# Gallus gallus PPP2R5C – Protein phosphatase 2 regulatory subunit B'gamma

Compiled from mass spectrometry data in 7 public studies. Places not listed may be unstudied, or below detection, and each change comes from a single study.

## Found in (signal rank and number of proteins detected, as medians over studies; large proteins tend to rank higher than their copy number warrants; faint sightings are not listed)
chondrogenic micromass culture	#1000 of 5900 (1 study)
brain	#1300 of 6300 (1 study)
bursa of Fabricius (Gallus gallus with Reticuloendotheliosis virus)	#2200 of 5600 (1 study)
midbrain	#2600 of 5800 (1 study)
DT40 cells	#2800 of 4100 (1 study)
liver	#3300 of 5300 (1 study)

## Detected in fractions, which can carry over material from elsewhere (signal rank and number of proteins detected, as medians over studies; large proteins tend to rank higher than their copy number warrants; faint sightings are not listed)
DT40 cells, chromatin	#700 of 4200 (1 study)

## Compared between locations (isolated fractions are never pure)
Gallus gallus embryo cells; migrasomes (collagen) vs cell body: 1.7-fold higher (n=3)
Gallus gallus embryo cells; migrasomes (trypsin) vs cell body: 1.7-fold higher (n=2)